Homo sapiens KIFAP3, Kinesin-associated protein 3 [Q92845]

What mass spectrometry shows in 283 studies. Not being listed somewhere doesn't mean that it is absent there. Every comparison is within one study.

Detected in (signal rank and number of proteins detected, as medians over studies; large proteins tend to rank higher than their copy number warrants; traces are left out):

HEK293 Flp-In cells; #1300 of 8400 (1 study)
Flp-In 293 cells; #1300 of 7700 (1 study)
iPSC-derived midbrain progenitor cells; #1400 of 6700 (1 study)
LN-229 cells; #600 of 1100 (1 study)
white matter; #1900 of 6900 (1 study)
cortical organoids; #1700 of 4900 (3 studies, 1500 to 2700)
mammary epithelial and breast cancer cell lines; #1600 of 4300 (1 study)
OVCAR-8 cells; #2000 of 6000 (1 study)
hippocampal graft (Homo sapiens with Mus musculus); #2300 of 7600 (1 study)
MDA-MB-231-LM2 cells; #2000 of 5600 (1 study)
midbrain organoids; #1300 of 2500 (1 study)
BT-549 cells; #2400 of 7500 (1 study)
NCI-H2030 cells; #2200 of 6200 (1 study)
CA1 region of hippocampus; #2100 of 5300 (1 study)
medulloblastoma tumor; #2700 of 8300 (1 study)
prefrontal cortex; #2800 of 8500 (1 study)
occipital cortex; #1900 of 3800 (1 study)
HMy2.C1R cells; #2700 of 7700 (1 study)
1321N1 cells; #3300 of 11000 (1 study)
cerebellum; #2000 of 3800 (1 study)
SK-BR-3 cells; #2400 of 5600 (1 study)
lung tumor; #2700 of 6800 (2 studies, 2600 to 2800)
MNT-1 cells; #2500 of 5800 (2 studies, 2100 to 3000)
hippocampus; #2300 of 4700 (2 studies)
perirhinal cortex; #2400 of 4900 (1 study)
skeletal muscle fibers; #2000 of 3200 (1 study)
entorhinal cortex; #2400 of 4800 (1 study)
HaCaT cells (Homo sapiens with Human alphaherpesvirus 1); #2700 of 5800 (1 study)
cerebral cortex; #2600 of 5500 (3 studies, 2500 to 3500)
telencephalic organoids; #2700 of 5900 (1 study)
temporal cortex; #2400 of 4800 (2 studies, 1900 to 3000)
premotor cortex; #2200 of 3700 (1 study)
KM12 cells; #2900 of 6700 (1 study)
iPSC-derived dopaminergic neurons; #3400 of 8800 (1 study)
cervical squamous cell carcinoma cells; #2900 of 6300 (1 study)
iPSC-derived neural cells; #3300 of 8300 (1 study)
sperm; #3100 of 6800 (2 studies, 2700 to 3400)
bone marrow mesenchymal stem cells; #2300 of 4000 (1 study)
COR-L24 cells; #3400 of 8500 (1 study)
iPSC-derived neurons; #3100 of 6800 (2 studies, 2900 to 3200)
HFFF-TERT fibroblasts (Homo sapiens with Human betaherpesvirus 5); #3000 of 6200 (1 study)
GAMG cells; #3200 of 7000 (2 studies, 2200 to 4200)
dentate gyrus; #2700 of 4900 (1 study)
frontal cortex; #2300 of 3700 (1 study)
MFM223 and MDA-MB-231 cells; #3200 of 6900 (1 study)
iPSC-derived retinal pigment epithelium; #3400 of 7600 (1 study)
neurons; #3000 of 5800 (1 study)
GSC456 glioblastoma stem cells; #3300 of 7000 (1 study)
iPSC-derived cortical neurons; #2900 of 5500 (2 studies, 1500 to 4200)
cultured adipocytes; #3100 of 6000 (1 study)
substantia nigra; #2800 of 5000 (2 studies, 2600 to 3100)
medulloblastoma; #3500 of 7700 (2 studies, 2700 to 4300)
middle temporal gyrus; #2300 of 3200 (1 study)
patient-derived tumoroids; #3300 of 6600 (1 study)
cultured breast cell line; #3400 of 6900 (1 study)
parietal cortex; #2500 of 3700 (1 study)
iPSC-derived midbrain dopaminergic neurons; #3300 of 6800 (2 studies)
placenta barrier model; #3400 of 7000 (1 study)
Hs 578T cells; #3000 of 5500 (1 study)
induced neurons; #3600 of 7600 (3 studies, 3200 to 4000)
iPSC-derived astrocytes (Homo sapiens with JC polyomavirus); #3600 of 7600 (1 study)
brain; #2800 of 4500 (2 studies, 2300 to 3300)
synovial fibroblasts; #3200 of 6000 (1 study)
Ramos cells; #3400 of 6600 (3 studies, 2400 to 4100)
MDA-MB-468 cells; #3800 of 8200 (2 studies, 2100 to 5600)
bone marrow mesenchymal stromal cells; #3300 of 5800 (1 study)
PANC-1 cells; #3600 of 7200 (4 studies, 3000 to 5500)
double-positive cells; #3200 of 5800 (1 study)
MDA-MB-231 cells; #3400 of 6400 (9 studies, middle half 2200 to 4200)
lentoid bodies; #4000 of 8700 (1 study)
TT cells; #3900 of 8100 (1 study)
U2OS cells; #3800 of 7700 (6 studies, 2700 to 5300)
H1299 cells; #3800 of 7500 (2 studies, 3700 to 3900)
pluripotent stem cell-derived neurons; #2800 of 4100 (1 study)
KCNR cells; #4100 of 8700 (1 study)
pancreatic cancer cells; #3700 of 7000 (2 studies, 3100 to 4300)
cerebral organoids; #3700 of 6800 (5 studies, 2500 to 4500)
U-87 MG cells; #3800 of 7400 (3 studies, 1500 to 5300)
EA.hy926 cells; #4000 of 7900 (2 studies, 3400 to 4600)
skin fibroblasts; #3900 of 7300 (2 studies, 3300 to 4500)
SH-SY5Y cells; #3900 of 7500 (11 studies, middle half 3400 to 4800)
MAST109 cells; #4300 of 8700 (1 study)
kidney tubules; #3200 of 5000 (1 study)
Mast97 cells; #4300 of 8700 (1 study)
A375 cells; #4100 of 8000 (4 studies, 3900 to 4500)
RKO cells; #3900 of 7300 (3 studies, 1600 to 4000)
LS180 cells; #4800 of 11000 (1 study)
pancreatic islets; #3800 of 6900 (1 study)
pancreas; #3600 of 6200 (1 study)
A673 cells; #3700 of 6300 (1 study)
MIA PaCa-2 cells; #3800 of 6900 (2 studies, 3400 to 4300)
DLD-1 cells; #4400 of 8900 (3 studies, 3700 to 5400)
Calu-3 cells (Homo sapiens with Severe acute respiratory syndrome coronavirus 2); #4000 of 7500 (2 studies, 3400 to 4600)
HLE-B3 cells; #3200 of 4600 (1 study)
ERα-CALUX cells; #3200 of 4700 (1 study)
melanoma cells; #4100 of 7400 (1 study)
SCaBER cells; #3500 of 5400 (1 study)
NCI-H660 cells; #4600 of 9500 (1 study)
Flp-In T-REx 293 cells; #4300 of 8300 (1 study)
D283 Med cells; #4700 of 9600 (1 study)
renal proximal tubular epithelial cells (Homo sapiens with BK polyomavirus); #3900 of 6400 (1 study)
SK-N-BE(2) cells; #4200 of 7600 (1 study)
hTERT RPE-1 cells; #4300 of 7800 (2 studies, 4100 to 4500)
intestinal epithelial cell monolayers; #3600 of 5500 (1 study)
mesenchymal stem cells; #3900 of 6300 (1 study)
NCI-H929 cells; #4600 of 8500 (1 study)
SW1463 cells; #4600 of 8600 (1 study)
SK-MEL-28 cells; #5200 of 11000 (1 study)
kidney; #4000 of 6400 (1 study)
HepG2 cells; #4300 of 7500 (6 studies, 3400 to 5400)
fibroblasts; #4100 of 6800 (1 study)
KM12SM cells; #4100 of 6700 (1 study)
SaOS-2 cells; #4200 of 7000 (1 study)
NCI-H1568 cells; #4300 of 7200 (1 study)
K562 cells; #4500 of 7900 (6 studies, 2400 to 5900)
RCC4 cells; #4000 of 6300 (1 study)
HFFF-TERT fibroblasts (Homo sapiens with Vaccinia virus); #4300 of 7200 (1 study)
MRC-5 cells; #3900 of 5900 (1 study)
HaCaT cells; #4700 of 8400 (3 studies, 2600 to 5200)
BT-474 cells; #4000 of 6100 (3 studies, 2100 to 5600)
renal proximal tubular epithelial cells; #4100 of 6400 (1 study)
retinal pigment epithelium; #4400 of 7100 (1 study)
HFFF-TERT fibroblasts; #4300 of 7000 (1 study)
differentiated neural progenitor cells; #4000 of 5900 (1 study)
lymphoma cell lines; #5000 of 9100 (1 study)
MD55A3 cells; #4600 of 7700 (1 study)
Ewing sarcoma cells; #4400 of 7300 (1 study)
MEL202 R625G-DEG cells; #4700 of 7900 (1 study)
blood outgrowth endothelial cells; #4800 of 8300 (1 study)
HCCLM3 cells; #4000 of 5800 (1 study)
Huh7 cells; #4800 of 8500 (4 studies, 4300 to 6600)
BLM cells; #4600 of 7700 (1 study)
LNCaP cells; #4600 of 7600 (2 studies, 3600 to 5600)
MRC-5 cells (Homo sapiens with Simian adenovirus Y25 with Severe acute respiratory syndrome coronavirus 2); #4100 of 5900 (1 study)
MCF7 cells; #4700 of 7800 (4 studies, 3000 to 5500)
A431 cells; #4200 of 6200 (2 studies, 3000 to 5300)
intestinal organoid monolayers (Homo sapiens with microbial community); #4200 of 6300 (1 study)
LNCaP AI cells; #4400 of 6700 (1 study)
liver endothelial cells; #4900 of 8400 (1 study)
A549 cells; #4700 of 7700 (8 studies, middle half 3900 to 5000)
PC-3 cells; #4700 of 7600 (3 studies, 4200 to 4800)
AsPC-1 cells; #4400 of 6700 (1 study)
HEK293 cells; #4600 of 7400 (12 studies, middle half 4300 to 5100)
SNU-423 cells; #4400 of 6600 (1 study)
lung endothelial cells; #5000 of 8500 (1 study)
SNU-C5 cells (Homo sapiens with Escherichia coli); #5100 of 9100 (1 study)
kidney tubular epithelial cells; #5200 of 9200 (1 study)
NCI-H1975 cells; #4800 of 7900 (1 study)
HEK293T cells; #4800 of 7700 (10 studies, middle half 4500 to 5200)
brain endothelial cells; #5000 of 8500 (1 study)
HMC3 cells; #4900 of 8200 (1 study)
MM.1S cells; #5000 of 8300 (1 study)
aortic endothelial cells; #5100 of 8600 (1 study)
ARPE-19 cells; #5000 of 8300 (1 study)
cardiac endothelial cells; #5000 of 8400 (1 study)
kidney tubulointerstitium; #4500 of 6800 (1 study)
HT-29 cells; #5000 of 8300 (4 studies, 4700 to 5200)
HUVEC; #5100 of 8500 (3 studies, 4500 to 5500)
fibroblasts (Homo sapiens with human cytomegalovirus); #4500 of 6600 (1 study)
ovarian tumor; #5200 of 8900 (1 study)
1BR3-hTERT cells; #4800 of 7400 (1 study)
prostate cancer cells; #5500 of 9600 (1 study)
kidney endothelial cells; #5100 of 8500 (1 study)
PSN1 cells; #5200 of 8900 (1 study)
A-498 cells; #4800 of 7400 (1 study)
Ishikawa cells; #4600 of 6800 (1 study)
prostate cancer organoids; #4700 of 7100 (1 study)
cultured cancer cells; #5100 of 8300 (1 study)
KM12C cells; #4600 of 6800 (1 study)
pancreatic tumor; #5100 of 8200 (2 studies, 5000 to 5200)
Jurkat cells; #5200 of 8400 (2 studies, 4800 to 5600)
LS1034 cells; #5000 of 7900 (1 study)
SNU-C5 cells; #5000 of 8000 (1 study)
HAP1 cells; #5000 of 7600 (5 studies, 1300 to 5200)
293T cells (Homo sapiens with Severe acute respiratory syndrome coronavirus 2); #5000 of 7600 (1 study)
foreskin fibroblasts; #5400 of 9000 (1 study)
SW1990 cells; #4800 of 7000 (1 study)
glioblastoma cells; #4900 of 7200 (3 studies, 4400 to 5500)
LM2 cells; #5000 of 7400 (1 study)
HFFF-TERT fibroblasts (Homo sapiens with human cytomegalovirus); #5000 of 7300 (1 study)
293T cells; #5100 of 7600 (1 study)
HCT116 cells; #5200 of 7800 (7 studies, 3600 to 6500)
SW480 cells; #5200 of 7900 (1 study)
hESC-derived organoids; #4900 of 7200 (1 study)
SW620 cells; #5200 of 7900 (1 study)
MCF10A cells; #5000 of 7400 (3 studies, 1900 to 5500)
lung; #5800 of 9800 (2 studies, 5600 to 6100)
NALM-6 cells; #5400 of 8100 (1 study)
iPSC-derived neuronal cells; #5200 of 7600 (1 study)
A549 cells (Homo sapiens with Influenza A virus); #5600 of 8800 (2 studies, 5400 to 5800)
endothelial colony forming cells; #5500 of 8300 (1 study)
induced pluripotent stem cells; #5400 of 7900 (3 studies, 4800 to 6500)
T-REx-293 cells; #5800 of 8900 (1 study)
RC-K8 cells; #5500 of 7800 (1 study)
trophectoderm-like cells; #5800 of 8600 (1 study)
embryonic stem cells; #6100 of 9200 (2 studies, 5800 to 6400)
iPSC-derived cardiomyocytes; #6900 of 11000 (1 study)
embryoid bodies; #6600 of 9500 (1 study)

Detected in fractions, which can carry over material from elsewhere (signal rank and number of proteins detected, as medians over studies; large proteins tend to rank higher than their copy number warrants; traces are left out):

ARPE-19 cells, extracellular vesicles; #380 of 1700 (1 study)
angular gyrus, sarkosyl-insoluble fraction; #2100 of 7500 (1 study)

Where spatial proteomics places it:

cytosol; HEK293 cells, SGBS preadipocytes
nucleus; Flp-In 293 cells
cytosol, including cytoskeleton; MCF7 cells

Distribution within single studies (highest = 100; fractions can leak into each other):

pleura cancer cell lines 100, thyroid cancer cells 95, kidney cancer cell lines 80, central nervous system cancer cell lines 77, down to haematopoietic and lymphoid cancer cell lines 41
HCC38 cells 100, T47D cells 83, HCC1143 cells 82, HCC1419 cells 81, down to CAL-51 cells 50
foreskin fibroblasts 100, embryoid bodies 63, embryonic stem cells 46
SK-MEL-1 cells 100, SH-4 cells 73, A375 cells 63, SK-MEL-3 cells 56, down to RPMI-7951 cells 37
CCRF-SB cells 100, COG-LL-356h cells 90, CCRF-HSB-2 cells 80, TALL-104 cells 74, down to COG-LL-402h cells 37
COR-L24 cells 100, TT cells 71, KYSE-270 cells 7, SU.86.86 cells 5
GAMG cells 100, U2OS cells 89, LNCaP cells 49, HEK293 cells 48, down to K562 cells 7
fractions of HEK293T cells: SEC61b-positive ER membrane vesicles 100, microsomes 29, whole 17

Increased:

adrenocortical tumour vs normal adrenal tissue — adrenal gland tissue from children — 1.7x (n=32)
SARS-CoV-2 infection (24 h) vs mock — human Calu-3 cells — 1.5x (n=3)
cortical organoids (IDMA medium) vs undifferentiated iPSCs — 10-week cortical organoids differentiated from human induced pluripotent stem cells vs human induced pluripotent stem cells (UCLiOO017-A-1 line) — 29x (n=3)
cortical organoids (BrainPhys medium) vs undifferentiated iPSCs — 10-week cortical organoids differentiated from human induced pluripotent stem cells vs human induced pluripotent stem cells (UCLiOO017-A-1 line) — 17x (n=3)
embryoid body differentiation vs undifferentiated stem cells — embryoid bodies differentiated from human H9 embryonic stem cells vs human H9 embryonic stem cells — 1.3x (n=3)
embryoid body differentiation vs undifferentiated stem cells — embryoid bodies differentiated from human HS980 embryonic stem cells vs human HS980 embryonic stem cells — 1.3x (n=3)
5 µM FRB44 vs untreated — patient-derived GNS166 glioma stem cells cultured as adherent neural stem cell cultures — 1.5x (n=4)
TGFB1 (10 ng/mL, 48 h) vs untreated — human HCCLM3 hepatocellular carcinoma cells — 1.6x (n=3)
Ngn2-induced neurons (18 days) vs hiPSCs — human hiPSC-derived Ngn2-induced neurons vs human hiPSCs — 39x (n=2)
day 2 vs day 0 of neuronal differentiation — H9 human embryonic stem cells differentiating into induced neurons by NGN2 induction — 1.5x (n=2)
day 4 vs day 0 of neuronal differentiation — H9 human embryonic stem cells differentiating into induced neurons by NGN2 induction — 1.7x (n=2)
day 6 vs day 0 of neuronal differentiation — H9 human embryonic stem cells differentiating into induced neurons by NGN2 induction — 1.7x (n=2)
day 8 vs day 0 of neuronal differentiation — H9 human embryonic stem cells differentiating into induced neurons by NGN2 induction — 2.3x (n=2); this study has 2 more such comparisons
9 days of differentiation vs undifferentiated iPSCs — human iPSC-derived NGN2-induced glial-free excitatory neurons (igNeurons) differentiated from iPSCs — 3.6x (n=3)
day 15 vs day 9 of differentiation — human iPSC-derived NGN2-induced glial-free excitatory neurons (igNeurons) differentiated from iPSCs — 1.6x (n=3)
day 40 neurons vs undifferentiated iPSCs — human iPSC-derived NGN2-induced glial-free excitatory neurons (igNeurons) differentiated from iPSCs — 9.4x (n=3)
day 7 of neuronal induction vs undifferentiated iPSCs — human iPSC-derived cells carrying doxycycline-inducible NGN2, cultured feeder-free — 8.8x (n=3)
day 14 of neuronal induction vs undifferentiated iPSCs — human iPSC-derived cells carrying doxycycline-inducible NGN2, cultured feeder-free — 11x (n=3)
day 17 of differentiation vs day 0 — human induced pluripotent stem cells differentiated into keratinocytes in culture — 2.2x (n=5)
day 7 of neuronal differentiation vs undifferentiated iPSCs — human KOLF2.1J iPSCs differentiated into neurons in culture — 1.7x (n=5)
day 10 of neuronal differentiation vs undifferentiated iPSCs — human KOLF2.1J iPSCs differentiated into neurons in culture — 2.5x (n=5)
day 14 of neuronal differentiation vs undifferentiated iPSCs — human KOLF2.1J iPSCs differentiated into neurons in culture — 2.9x (n=5)
day 21 of neuronal differentiation vs undifferentiated iPSCs — human KOLF2.1J iPSCs differentiated into neurons in culture — 5.9x (n=5)
day 28 of neuronal differentiation vs undifferentiated iPSCs — human KOLF2.1J iPSCs differentiated into neurons in culture — 7.2x (n=5)
day 4 of differentiation vs day 0 iPSCs — human Ff-I01 iPSCs differentiated into hepatocyte-like cells in 2D culture — 1.8x (n=2)
day 15 of differentiation vs day 0, wild type — human LUHMES cells differentiated towards neurons in culture — 3.4x (n=3)
TGF-β1 (10 days) vs untreated — human MCF10A cells — 1.5x (n=2)
ZNF217 knockout vs wild type — human RC-K8 lymphoma cell clones — 1.8x (n=4)
doxycycline-induced EWSR1-FLI1 knockdown vs untreated — human RD-ES Ewing sarcoma cells with doxycycline-inducible EWSR1-FLI1 shRNA — 1.6x (n=3)
day 18 vs day 0 of neuronal induction, 2D culture — human ReNcell neural stem cells differentiated into neurons — 1.5x (n=2)
day 18 vs day 0 of neuronal induction, 3D culture — human ReNcell neural stem cells differentiated into neurons — 1.6x (n=2)
palbociclib alone (enlarged) vs palbociclib plus Torin1 for 6 days — human RPE1 cells arrested in G1 with palbociclib — 1.4x (n=3)
retinoic acid (7 days) vs vehicle — human SH-SY5Y neuroblastoma cells — 2x (n=3)
differentiated vs undifferentiated, wild type — human SH-SY5Y neuroblastoma cells — 2.2x (n=3)
day 60 vs day 40 — intact dorsal forebrain-enriched telencephalic organoids grown from human H9 embryonic stem cells — 1.3x (n=3)
2% DMSO vs N2B27 medium without DMSO — human naive pluripotent stem cells differentiated in 2D culture toward trophectoderm — 1.5x
prostratin vs untreated — human U937 promonocytic cells — 1.4x (n=3)
DON plus prostratin vs untreated — human U937 promonocytic cells — 1.3x (n=3)

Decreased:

Plasmax vs EMEM culture medium — human CRL-1620 brain cancer cells — quantified only in EMEM (n=3)
rosiglitazone vs solvent control — adipocytes differentiated in culture from stromal vascular fraction cells of human subcutaneous adipose tissue — 2.3x (n=7)
orthochromatic stage vs polychromatophilic stage — FACS-sorted erythroid cells from in vitro differentiation of human CD34+ hematopoietic stem and progenitor cells — quantified only in Poly (n=4)
eosinophilic esophagitis vs healthy control — esophageal epithelial biopsies from adults — 2.6x (n=10)
narciclasine (24 h) vs DMSO — human HMC3 microglial cells — 3x (n=3)
Torin2 (24 h) vs DMSO — human HMC3 microglial cells — 2.4x (n=3)
10 µM DUBTAC A1 (48 h) vs DMSO — human Huh7 cells — 1.7x (n=3)
iPSC 201B7 vs parental dermal fibroblasts — human induced pluripotent stem cells 201B7 vs human dermal fibroblasts HDF1388 in culture — 4.1x (n=3)
day 17 of differentiation vs day 0 iPSCs — human Ff-I01 iPSCs differentiated into hepatocyte-like cells in 2D culture — 2.2x (n=2)
LNCaP prostate cancer cells vs benign RWPE-1 cells, both in MEM — human LNCaP prostate cancer cells vs human RWPE-1 benign prostate epithelial cells — 2x (n=3)
vvDD-IL2 vaccinia virus infection vs mock — human PANC-1 pancreatic carcinoma cells — 1.9x (n=4)
fragile X syndrome vs control — neurons differentiated from human pluripotent stem cells — 2.9x (n=4)
500 nM decitabine vs untreated — human SKOV3-IP1 ovarian cancer cells — 2x (n=3)
reconditioning with whole blood vs decellularized — tissue-engineered human veins — 1.3x (n=15)

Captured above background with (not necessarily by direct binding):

wild-type (0 h) CK1α pull-down vs CK1α knockout — anti-CK1α immunoprecipitates from human cultured cells — 2.4x (n=4)
wild-type (2 h) CK1α pull-down vs CK1α knockout — anti-CK1α immunoprecipitates from human cultured cells — 2.3x (n=4)
YAP1 antibody IP in parental cells vs YAP1 antibody IP in YAP1 knockout cells — endogenous immunopurifications from human HEK293A cells — 2.3x (n=3)

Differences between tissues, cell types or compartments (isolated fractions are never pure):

nucleus vs cytosol, resting cells — Homo sapiens CD4+ T cells — 2.9x lower (n=3)
membrane/organelle fraction vs cytosol, resting cells — Homo sapiens CD4+ T cells — 2.6x lower (n=3)
FOXJ1-positive vs FOXJ1-negative epithelium — laser-microdissected epithelial cells from human fallopian tube lesions and high-grade serous carcinoma — 1.7x higher (n=25)
foreskin fibroblasts vs HS980 embryonic stem cells — Homo sapiens — 2.1x higher (n=3)
microsomes vs cell lysate — human HEK293T cells expressing cleavable epitope-tagged SEC61b — 1.5x higher (n=3)
hSYN1::dTomato+ neurons vs SOX2::EGFP+ progenitors at day 40 — Homo sapiens — 1.9x higher (n=3)
hSYN1::dTomato+ neurons vs SOX2::EGFP+ progenitors at day 60 — Homo sapiens — 1.8x higher (n=3)
islets vs exocrine tissue, non-pregnant — Homo sapiens — 2x higher (n=6)

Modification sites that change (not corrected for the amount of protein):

S102 phosphorylation (Q92845): USP7 inhibitor (2 h) vs untreated — human retinal pigment epithelial cells — 2x higher (n=3)
S102 phosphorylation (Q92845): USP7 inhibitor (4 h) vs untreated — human retinal pigment epithelial cells — 1.9x higher (n=2)
S60 phosphorylation (Q92845): 30 min anti-IgM stimulation vs unstimulated, both with DMSO solvent — human BL-2 Burkitt lymphoma cells — 1.6x higher (n=2)
S60 phosphorylation (Q92845): 10% serum (10 min) vs untreated — human cardiac myocytes (HCM) in culture — 1.7x higher (n=4)
S60 phosphorylation (Q92845): 10% serum (10 min) vs untreated — human HaCaT cells — 2.2x higher (n=4)
S60 phosphorylation (Q92845): Salmonella infection (30 min) vs uninfected — human HCT116 cells — 3x higher (n=3)
S60 phosphorylation (Q92845): Salmonella infection (2 h) vs uninfected — human HCT116 cells — 3.5x higher (n=3)
S60 phosphorylation (Q92845): tamoxifen-resistant (TAMR) vs parental, both serum-starved and unstimulated — human MCF7 breast cancer cells — 5.5x higher (n=3)
S60 phosphorylation (Q92845): MRTX1257 (24 h) vs DMSO — human MIA PaCa-2 pancreatic cancer cells — 1.4x higher (n=4)
S60 phosphorylation (Q92845): USP7 inhibitor (2 h) vs untreated — human retinal pigment epithelial cells — 2.3x higher (n=3)
S60 phosphorylation (Q92845): USP7 inhibitor (4 h) vs untreated — human retinal pigment epithelial cells — 1.9x higher (n=2)
S60 phosphorylation (Q92845): okadaic acid vs untreated — human retinal pigment epithelial cells — 2.7x higher (n=3)
S60 phosphorylation (Q92845): DYRK1B-SFB overexpression (doxycycline, 36 h) vs DYRK1B control line — human RPE1 epithelial cells — 1.5x higher (n=2)
S60 phosphorylation (Q92845): 8 days vs 0 min of differentiation — human pluripotent stem cells differentiating into cerebral organoids — 1.6x higher (n=4)